Mus musculus cytb Cytochrome b [IPI00128261]

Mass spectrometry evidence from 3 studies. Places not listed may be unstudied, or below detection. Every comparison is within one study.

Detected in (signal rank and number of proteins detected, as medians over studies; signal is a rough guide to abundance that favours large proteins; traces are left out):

* thalamus | rank 3700 of 8800 (1 study)
* prefrontal cortex | rank 4000 of 6200 (1 study)
* somites | rank 5200 of 7500 (1 study)